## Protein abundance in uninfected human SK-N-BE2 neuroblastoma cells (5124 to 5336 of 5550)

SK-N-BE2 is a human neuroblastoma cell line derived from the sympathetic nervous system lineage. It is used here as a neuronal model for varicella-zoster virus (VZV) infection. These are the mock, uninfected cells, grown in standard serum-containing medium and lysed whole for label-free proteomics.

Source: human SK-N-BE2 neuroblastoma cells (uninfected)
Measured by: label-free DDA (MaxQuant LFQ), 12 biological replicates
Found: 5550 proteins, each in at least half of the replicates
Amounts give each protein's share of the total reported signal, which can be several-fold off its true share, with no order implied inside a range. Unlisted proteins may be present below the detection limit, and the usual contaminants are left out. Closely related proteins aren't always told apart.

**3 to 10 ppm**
{"symbol": "ACAP2", "description": "Arf-GAP with coiled-coil, ANK repeat and PH domain-containing protein 2", "organism": "Homo sapiens"}
{"symbol": "ADAM17", "description": "Disintegrin and metalloproteinase domain-containing protein 17", "organism": "Homo sapiens"}
{"symbol": "ADAM22", "description": "Disintegrin and metalloproteinase domain-containing protein 22", "organism": "Homo sapiens"}
{"symbol": "ADPRH", "description": "ADP-ribosylhydrolase ARH1", "organism": "Homo sapiens"}
{"symbol": "AGO3", "description": "Protein argonaute-3", "organism": "Homo sapiens"}
{"symbol": "AGTPBP1", "description": "Cytosolic carboxypeptidase 1", "organism": "Homo sapiens"}
{"symbol": "ALDH16A1", "description": "Aldehyde dehydrogenase family 16 member A1", "organism": "Homo sapiens"}
{"symbol": "ALG11", "description": "GDP-Man:Man(3)GlcNAc(2)-PP-Dol alpha-1,2-mannosyltransferase", "organism": "Homo sapiens"}
{"symbol": "ALG6", "description": "Dolichyl pyrophosphate Man9GlcNAc2 alpha-1,3-glucosyltransferase", "organism": "Homo sapiens"}
{"symbol": "ALPL", "description": "Alkaline phosphatase, tissue-nonspecific isozyme", "organism": "Homo sapiens"}
{"symbol": "ANGEL2", "description": "Protein angel homolog 2", "organism": "Homo sapiens"}
{"symbol": "ANKRD40", "description": "Ankyrin repeat domain-containing protein 40", "organism": "Homo sapiens"}
{"symbol": "ANKRD54", "description": "Ankyrin repeat domain-containing protein 54", "organism": "Homo sapiens"}
{"symbol": "ANO10", "description": "Anoctamin-10", "organism": "Homo sapiens"}
{"symbol": "AP1S2", "description": "AP-1 complex subunit sigma-2", "organism": "Homo sapiens"}
{"symbol": "APC", "description": "Adenomatous polyposis coli protein", "organism": "Homo sapiens"}
{"symbol": "ARIH2", "description": "E3 ubiquitin-protein ligase ARIH2", "organism": "Homo sapiens"}
{"symbol": "ARMCX4", "description": "Armadillo repeat-containing X-linked protein 4", "organism": "Homo sapiens"}
{"symbol": "ATG9A", "description": "Autophagy-related protein 9A", "organism": "Homo sapiens"}
{"symbol": "AURKA", "description": "Aurora kinase A", "organism": "Homo sapiens"}
{"symbol": "B4GALT3", "description": "Beta-1,4-galactosyltransferase 3", "organism": "Homo sapiens"}
{"symbol": "BLOC1S2", "description": "Biogenesis of lysosome-related organelles complex 1 subunit 2", "organism": "Homo sapiens"}
{"symbol": "CABIN1", "description": "Calcineurin-binding protein cabin-1", "organism": "Homo sapiens"}
{"symbol": "CBX6", "description": "Chromobox protein homolog 6", "organism": "Homo sapiens"}
{"symbol": "CCDC9", "description": "Coiled-coil domain-containing protein 9", "organism": "Homo sapiens"}
{"symbol": "CCND1", "description": "G1/S-specific cyclin-D1", "organism": "Homo sapiens"}
{"symbol": "CCNH", "description": "Cyclin-H", "organism": "Homo sapiens"}
{"symbol": "CDC26", "description": "Anaphase-promoting complex subunit CDC26", "organism": "Homo sapiens"}
{"symbol": "CDK19", "description": "Cyclin-dependent kinase 19", "organism": "Homo sapiens"}
{"symbol": "CDR2L", "description": "Cerebellar degeneration-related protein 2-like", "organism": "Homo sapiens"}
{"symbol": "CELF3", "description": "CUGBP Elav-like family member 3", "organism": "Homo sapiens"}
{"symbol": "CENPL", "description": "Centromere protein L", "organism": "Homo sapiens"}
{"symbol": "CHCHD5", "description": "Coiled-coil-helix-coiled-coil-helix domain-containing protein 5", "organism": "Homo sapiens"}
{"symbol": "CHKA", "description": "Choline kinase alpha", "organism": "Homo sapiens"}
{"symbol": "CHTF8", "description": "Chromosome transmission fidelity protein 8 homolog", "organism": "Homo sapiens"}
{"symbol": "COG3", "description": "Conserved oligomeric Golgi complex subunit 3", "organism": "Homo sapiens"}
{"symbol": "COG5", "description": "Conserved oligomeric Golgi complex subunit 5", "organism": "Homo sapiens"}
{"symbol": "COMMD6", "description": "COMM domain-containing protein 6", "organism": "Homo sapiens"}
{"symbol": "COX11", "description": "Cytochrome c oxidase assembly protein COX11, mitochondrial", "organism": "Homo sapiens"}
{"symbol": "CPEB4", "description": "Cytoplasmic polyadenylation element-binding protein 4", "organism": "Homo sapiens"}
{"symbol": "CRELD1", "description": "Protein disulfide isomerase CRELD1", "organism": "Homo sapiens"}
{"symbol": "CRELD2", "description": "Protein disulfide isomerase CRELD2", "organism": "Homo sapiens"}
{"symbol": "DAG1", "description": "Dystroglycan 1", "organism": "Homo sapiens"}
{"symbol": "DCP2", "description": "m7GpppN-mRNA hydrolase", "organism": "Homo sapiens"}
{"symbol": "DERA", "description": "Deoxyribose-phosphate aldolase", "organism": "Homo sapiens"}
{"symbol": "DGAT1", "description": "Diacylglycerol O-acyltransferase 1", "organism": "Homo sapiens"}
{"symbol": "DTL", "description": "Denticleless protein homolog", "organism": "Homo sapiens"}
{"symbol": "ELF2", "description": "ETS-related transcription factor Elf-2", "organism": "Homo sapiens"}
{"symbol": "EML3", "description": "Echinoderm microtubule-associated protein-like 3", "organism": "Homo sapiens"}
{"symbol": "ETV6", "description": "Transcription factor ETV6", "organism": "Homo sapiens"}
{"symbol": "EXO1", "description": "Exonuclease 1", "organism": "Homo sapiens"}
{"symbol": "FAM241A", "description": "Uncharacterized protein FAM241A", "organism": "Homo sapiens"}
{"symbol": "FBXL20", "description": "F-box/LRR-repeat protein 20", "organism": "Homo sapiens"}
{"symbol": "FBXO28", "description": "F-box only protein 28", "organism": "Homo sapiens"}
{"symbol": "FCHO2", "description": "F-BAR domain only protein 2", "organism": "Homo sapiens"}
{"symbol": "FKBP11", "description": "Peptidyl-prolyl cis-trans isomerase FKBP11", "organism": "Homo sapiens"}
{"symbol": "FKBP14", "description": "Peptidyl-prolyl cis-trans isomerase FKBP14", "organism": "Homo sapiens"}
{"symbol": "FSAF1", "description": "40S small subunit processome assembly factor 1", "organism": "Homo sapiens"}
{"symbol": "GALNT14", "description": "Polypeptide N-acetylgalactosaminyltransferase 14", "organism": "Homo sapiens"}
{"symbol": "GALNT7", "description": "N-acetylgalactosaminyltransferase 7", "organism": "Homo sapiens"}
{"symbol": "GAN", "description": "Gigaxonin", "organism": "Homo sapiens"}
{"symbol": "GPR107", "description": "Protein GPR107", "organism": "Homo sapiens"}
{"symbol": "GSDME", "description": "Gasdermin-E", "organism": "Homo sapiens"}
{"symbol": "GUSB", "description": "Beta-glucuronidase", "organism": "Homo sapiens"}
{"symbol": "HDHD3", "description": "Haloacid dehalogenase-like hydrolase domain-containing protein 3", "organism": "Homo sapiens"}
{"symbol": "HOOK1", "description": "Protein Hook homolog 1", "organism": "Homo sapiens"}
{"symbol": "HSPA2", "description": "Heat shock-related 70 kDa protein 2", "organism": "Homo sapiens"}
{"symbol": "IBA57", "description": "Iron-sulfur cluster assembly factor IBA57, mitochondrial", "organism": "Homo sapiens"}
{"symbol": "IFRD1", "description": "Interferon-related developmental regulator 1", "organism": "Homo sapiens"}
{"symbol": "IGFBPL1", "description": "Insulin-like growth factor-binding protein-like 1", "organism": "Homo sapiens"}
{"symbol": "ING3", "description": "Inhibitor of growth protein 3", "organism": "Homo sapiens"}
{"symbol": "INTS15", "description": "Integrator complex subunit 15", "organism": "Homo sapiens"}
{"symbol": "IP6K1", "description": "Inositol hexakisphosphate kinase 1", "organism": "Homo sapiens"}
{"symbol": "ITFG2", "description": "KICSTOR complex protein ITFG2", "organism": "Homo sapiens"}
{"symbol": "JUN", "description": "Transcription factor Jun", "organism": "Homo sapiens"}
{"symbol": "KAT2A", "description": "Histone acetyltransferase KAT2A", "organism": "Homo sapiens"}
{"symbol": "KAT5", "description": "Histone acetyltransferase KAT5", "organism": "Homo sapiens"}
{"symbol": "KBTBD6/KBTBD7", "description": "Kelch repeat and BTB domain-containing protein 6", "organism": "Homo sapiens"}
{"symbol": "KCTD15", "description": "BTB/POZ domain-containing protein KCTD15", "organism": "Homo sapiens"}
{"symbol": "KDM5B", "description": "Lysine-specific demethylase 5B", "organism": "Homo sapiens"}
{"symbol": "KIAA1191", "description": "Putative monooxygenase p33MONOX", "organism": "Homo sapiens"}
{"symbol": "KIF26A", "description": "Kinesin-like protein KIF26A", "organism": "Homo sapiens"}
{"symbol": "KLHL22", "description": "Kelch-like protein 22", "organism": "Homo sapiens"}
{"symbol": "KLHL7", "description": "Kelch-like protein 7", "organism": "Homo sapiens"}
{"symbol": "LAGE3", "description": "EKC/KEOPS complex subunit LAGE3", "organism": "Homo sapiens"}
{"symbol": "LCMT2", "description": "tRNA wybutosine-synthesizing protein 4", "organism": "Homo sapiens"}
{"symbol": "LDLR", "description": "Low-density lipoprotein receptor", "organism": "Homo sapiens"}
{"symbol": "LENG1", "description": "Leukocyte receptor cluster member 1", "organism": "Homo sapiens"}
{"symbol": "LMF2", "description": "Lipase maturation factor 2", "organism": "Homo sapiens"}
{"symbol": "LYRM4", "description": "LYR motif-containing protein 4", "organism": "Homo sapiens"}
{"symbol": "MACIR", "description": "Macrophage immunometabolism regulator", "organism": "Homo sapiens"}
{"symbol": "MAPKAPK5", "description": "MAP kinase-activated protein kinase 5", "organism": "Homo sapiens"}
{"symbol": "MECR", "description": "Enoyl-[acyl-carrier-protein] reductase, mitochondrial", "organism": "Homo sapiens"}
{"symbol": "MED11", "description": "Mediator of RNA polymerase II transcription subunit 11", "organism": "Homo sapiens"}
{"symbol": "MED13", "description": "Mediator of RNA polymerase II transcription subunit 13", "organism": "Homo sapiens"}
{"symbol": "MED19", "description": "Mediator of RNA polymerase II transcription subunit 19", "organism": "Homo sapiens"}
{"symbol": "MED31", "description": "Mediator of RNA polymerase II transcription subunit 31", "organism": "Homo sapiens"}
{"symbol": "MELK", "description": "Maternal embryonic leucine zipper kinase", "organism": "Homo sapiens"}
{"symbol": "METAP1D", "description": "Methionine aminopeptidase 1D, mitochondrial", "organism": "Homo sapiens"}
{"symbol": "MGAT5", "description": "Alpha-1,6-mannosylglycoprotein 6-beta-N-acetylglucosaminyltransferase A", "organism": "Homo sapiens"}
{"symbol": "MLLT6", "description": "Protein AF-17", "organism": "Homo sapiens"}
{"symbol": "MLX", "description": "Max-like protein X", "organism": "Homo sapiens"}
{"symbol": "MLYCD", "description": "Malonyl-CoA decarboxylase, mitochondrial", "organism": "Homo sapiens"}
{"symbol": "MMS22L", "description": "Protein MMS22-like", "organism": "Homo sapiens"}
{"symbol": "MND1", "description": "Meiotic nuclear division protein 1 homolog", "organism": "Homo sapiens"}
{"symbol": "MOSPD2", "description": "Motile sperm domain-containing protein 2", "organism": "Homo sapiens"}
{"symbol": "MPP3", "description": "MAGUK p55 subfamily member 3", "organism": "Homo sapiens"}
{"symbol": "MPPED2", "description": "Metallophosphoesterase MPPED2", "organism": "Homo sapiens"}
{"symbol": "MPV17", "description": "Mitochondrial inner membrane protein Mpv17", "organism": "Homo sapiens"}
{"symbol": "MRPS18C", "description": "Small ribosomal subunit protein bS18m", "organism": "Homo sapiens"}
{"symbol": "MSANTD2", "description": "Myb/SANT-like DNA-binding domain-containing protein 2", "organism": "Homo sapiens"}
{"symbol": "MSL3", "description": "MSL complex subunit 3", "organism": "Homo sapiens"}
{"symbol": "MTFR1", "description": "Mitochondrial fission regulator 1", "organism": "Homo sapiens"}
{"symbol": "MTX3", "description": "Metaxin-3", "organism": "Homo sapiens"}
{"symbol": "NELL2", "description": "Protein kinase C-binding protein NELL2", "organism": "Homo sapiens"}
{"symbol": "NEO1", "description": "Neogenin", "organism": "Homo sapiens"}
{"symbol": "NFYB", "description": "Nuclear transcription factor Y subunit beta", "organism": "Homo sapiens"}
{"symbol": "NQO2", "description": "Ribosyldihydronicotinamide dehydrogenase [quinone]", "organism": "Homo sapiens"}
{"symbol": "NT5C3B", "description": "7-methylguanosine phosphate-specific 5'-nucleotidase", "organism": "Homo sapiens"}
{"symbol": "NTAQ1", "description": "Protein N-terminal glutamine amidohydrolase", "organism": "Homo sapiens"}
{"symbol": "OBSL1", "description": "Obscurin-like protein 1", "organism": "Homo sapiens"}
{"symbol": "ORC1", "description": "Origin recognition complex subunit 1", "organism": "Homo sapiens"}
{"symbol": "ORF28", "description": "DNA polymerase catalytic subunit", "organism": "Varicella-zoster virus"}
{"symbol": "OXR1", "description": "Oxidation resistance protein 1", "organism": "Homo sapiens"}
{"symbol": "PAAF1", "description": "Proteasomal ATPase-associated factor 1", "organism": "Homo sapiens"}
{"symbol": "PAN2", "description": "PAN2-PAN3 deadenylation complex catalytic subunit PAN2", "organism": "Homo sapiens"}
{"symbol": "PARP16", "description": "Protein mono-ADP-ribosyltransferase PARP16", "organism": "Homo sapiens"}
{"symbol": "PDK2", "description": "[Pyruvate dehydrogenase (acetyl-transferring)] kinase isozyme 2, mitochondrial", "organism": "Homo sapiens"}
{"symbol": "PGGT1B", "description": "Geranylgeranyl transferase type-1 subunit beta", "organism": "Homo sapiens"}
{"symbol": "PHF12", "description": "PHD finger protein 12", "organism": "Homo sapiens"}
{"symbol": "PHF20", "description": "PHD finger protein 20", "organism": "Homo sapiens"}
{"symbol": "PHOX2B", "description": "Paired mesoderm homeobox protein 2B", "organism": "Homo sapiens"}
{"symbol": "PI4KA", "description": "Phosphatidylinositol 4-kinase alpha", "organism": "Homo sapiens"}
{"symbol": "PITX1", "description": "Pituitary homeobox 1", "organism": "Homo sapiens"}
{"symbol": "PLEKHG3", "description": "Pleckstrin homology domain-containing family G member 3", "organism": "Homo sapiens"}
{"symbol": "PNMA1", "description": "Paraneoplastic antigen Ma1", "organism": "Homo sapiens"}
{"symbol": "POLR1H", "description": "DNA-directed RNA polymerase I subunit RPA12", "organism": "Homo sapiens"}
{"symbol": "POP4", "description": "Ribonuclease P protein subunit p29", "organism": "Homo sapiens"}
{"symbol": "PPP3CC", "description": "Serine/threonine-protein phosphatase 2B catalytic subunit gamma isoform", "organism": "Homo sapiens"}
{"symbol": "PPP6R1", "description": "Serine/threonine-protein phosphatase 6 regulatory subunit 1", "organism": "Homo sapiens"}
{"symbol": "PRDM15", "description": "PR domain zinc finger protein 15", "organism": "Homo sapiens"}
{"symbol": "PTAR1", "description": "Protein prenyltransferase alpha subunit repeat-containing protein 1", "organism": "Homo sapiens"}
{"symbol": "PTCD2", "description": "Pentatricopeptide repeat-containing protein 2, mitochondrial", "organism": "Homo sapiens"}
{"symbol": "PUDP", "description": "Pseudouridine-5'-phosphatase", "organism": "Homo sapiens"}
{"symbol": "RAB33B", "description": "Ras-related protein Rab-33B", "organism": "Homo sapiens"}
{"symbol": "RAB39B", "description": "Ras-related protein Rab-39B", "organism": "Homo sapiens"}
{"symbol": "RABEP2", "description": "Rab GTPase-binding effector protein 2", "organism": "Homo sapiens"}
{"symbol": "RBM15B", "description": "Putative RNA-binding protein 15B", "organism": "Homo sapiens"}
{"symbol": "RETREG2", "description": "Reticulophagy regulator 2", "organism": "Homo sapiens"}
{"symbol": "RFK", "description": "Riboflavin kinase", "organism": "Homo sapiens"}
{"symbol": "RFT1", "description": "Man(5)GlcNAc(2)-PP-dolichol translocation protein RFT1", "organism": "Homo sapiens"}
{"symbol": "RFX7", "description": "DNA-binding protein RFX7", "organism": "Homo sapiens"}
{"symbol": "RNASET2", "description": "Ribonuclease T2", "organism": "Homo sapiens"}
{"symbol": "RNF185", "description": "E3 ubiquitin-protein ligase RNF185", "organism": "Homo sapiens"}
{"symbol": "RPS6KA1", "description": "Ribosomal protein S6 kinase alpha-1", "organism": "Homo sapiens"}
{"symbol": "RWDD4", "description": "RWD domain-containing protein 4", "organism": "Homo sapiens"}
{"symbol": "SAPCD2", "description": "Suppressor APC domain-containing protein 2", "organism": "Homo sapiens"}
{"symbol": "SCRN2", "description": "Secernin-2", "organism": "Homo sapiens"}
{"symbol": "SGSH", "description": "N-sulphoglucosamine sulphohydrolase", "organism": "Homo sapiens"}
{"symbol": "SH3BGRL2", "description": "SH3 domain-binding glutamic acid-rich-like protein 2", "organism": "Homo sapiens"}
{"symbol": "SIL1", "description": "Nucleotide exchange factor SIL1", "organism": "Homo sapiens"}
{"symbol": "SLC25A40", "description": "Mitochondrial glutathione transporter SLC25A40", "organism": "Homo sapiens"}
{"symbol": "SLC30A1", "description": "Proton-coupled zinc antiporter SLC30A1", "organism": "Homo sapiens"}
{"symbol": "SLC41A3", "description": "Solute carrier family 41 member 3", "organism": "Homo sapiens"}
{"symbol": "SLC4A2", "description": "Anion exchange protein 2", "organism": "Homo sapiens"}
{"symbol": "SMAP2", "description": "Stromal membrane-associated protein 2", "organism": "Homo sapiens"}
{"symbol": "SNF8", "description": "Vacuolar-sorting protein SNF8", "organism": "Homo sapiens"}
{"symbol": "SP2", "description": "Transcription factor Sp2", "organism": "Homo sapiens"}
{"symbol": "SPPL2A", "description": "Signal peptide peptidase-like 2A", "organism": "Homo sapiens"}
{"symbol": "SRSF8", "description": "Serine/arginine-rich splicing factor 8", "organism": "Homo sapiens"}
{"symbol": "SSNA1", "description": "Microtubule nucleation factor SSNA1", "organism": "Homo sapiens"}
{"symbol": "ST7", "description": "Suppressor of tumorigenicity 7 protein", "organism": "Homo sapiens"}
{"symbol": "STIM2", "description": "Stromal interaction molecule 2", "organism": "Homo sapiens"}
{"symbol": "SYPL1", "description": "Synaptophysin-like protein 1", "organism": "Homo sapiens"}
{"symbol": "TAF12", "description": "Transcription initiation factor TFIID subunit 12", "organism": "Homo sapiens"}
{"symbol": "TAF1B", "description": "TATA box-binding protein-associated factor RNA polymerase I subunit B", "organism": "Homo sapiens"}
{"symbol": "TAF9", "description": "Transcription initiation factor TFIID subunit 9", "organism": "Homo sapiens"}
{"symbol": "TAPT1", "description": "Transmembrane anterior posterior transformation protein 1 homolog", "organism": "Homo sapiens"}
{"symbol": "TBC1D22A", "description": "TBC1 domain family member 22A", "organism": "Homo sapiens"}
{"symbol": "TERF1", "description": "Telomeric repeat-binding factor 1", "organism": "Homo sapiens"}
{"symbol": "TIMP2", "description": "Metalloproteinase inhibitor 2", "organism": "Homo sapiens"}
{"symbol": "TMA7/TMA7B", "description": "Translation machinery-associated protein 7", "organism": "Homo sapiens"}
{"symbol": "TMEM120A", "description": "Transmembrane protein 120A", "organism": "Homo sapiens"}
{"symbol": "TMEM181", "description": "Transmembrane protein 181", "organism": "Homo sapiens"}
{"symbol": "TMEM256", "description": "Transmembrane protein 256", "organism": "Homo sapiens"}
{"symbol": "TOP3B", "description": "DNA topoisomerase 3-beta-1", "organism": "Homo sapiens"}
{"symbol": "TPMT", "description": "Thiopurine S-methyltransferase", "organism": "Homo sapiens"}
{"symbol": "TRAPPC11", "description": "Trafficking protein particle complex subunit 11", "organism": "Homo sapiens"}
{"symbol": "TRAPPC5", "description": "Trafficking protein particle complex subunit 5", "organism": "Homo sapiens"}
{"symbol": "TRAPPC8", "description": "Trafficking protein particle complex subunit 8", "organism": "Homo sapiens"}
{"symbol": "TTC5", "description": "Tetratricopeptide repeat protein 5", "organism": "Homo sapiens"}
{"symbol": "TUBGCP4", "description": "Gamma-tubulin complex component 4", "organism": "Homo sapiens"}
{"symbol": "TXNDC15", "description": "Thioredoxin domain-containing protein 15", "organism": "Homo sapiens"}
{"symbol": "TXNDC16", "description": "Thioredoxin domain-containing protein 16", "organism": "Homo sapiens"}
{"symbol": "UBTD2", "description": "Ubiquitin domain-containing protein 2", "organism": "Homo sapiens"}
{"symbol": "UNC13B", "description": "Protein unc-13 homolog B", "organism": "Homo sapiens"}
{"symbol": "USF2", "description": "Upstream stimulatory factor 2", "organism": "Homo sapiens"}
{"symbol": "VAT1L", "description": "Synaptic vesicle membrane protein VAT-1 homolog-like", "organism": "Homo sapiens"}
{"symbol": "VIP", "description": "VIP peptides", "organism": "Homo sapiens"}
{"symbol": "VPS26C", "description": "Vacuolar protein sorting-associated protein 26C", "organism": "Homo sapiens"}
{"symbol": "VPS41", "description": "Vacuolar protein sorting-associated protein 41 homolog", "organism": "Homo sapiens"}
{"symbol": "VTI1A", "description": "Vesicle transport through interaction with t-SNAREs homolog 1A", "organism": "Homo sapiens"}
{"symbol": "WDR13", "description": "WD repeat-containing protein 13", "organism": "Homo sapiens"}
{"symbol": "WDR45", "description": "WD repeat domain phosphoinositide-interacting protein 4", "organism": "Homo sapiens"}
{"symbol": "XPO6", "description": "Exportin-6", "organism": "Homo sapiens"}
{"symbol": "YPEL5", "description": "Protein yippee-like 5", "organism": "Homo sapiens"}
{"symbol": "ZBTB33", "description": "Transcriptional regulator Kaiso", "organism": "Homo sapiens"}
{"symbol": "ZBTB8OS", "description": "Protein archease", "organism": "Homo sapiens"}
{"symbol": "ZFAND5", "description": "AN1-type zinc finger protein 5", "organism": "Homo sapiens"}
{"symbol": "ZFX/ZFY", "description": "Zinc finger X-chromosomal protein", "organism": "Homo sapiens"}
{"symbol": "ZNF24", "description": "Zinc finger protein 24", "organism": "Homo sapiens"}
{"symbol": "ZNF579", "description": "Zinc finger protein 579", "organism": "Homo sapiens"}
{"symbol": "ZNHIT2", "description": "Zinc finger HIT domain-containing protein 2", "organism": "Homo sapiens"}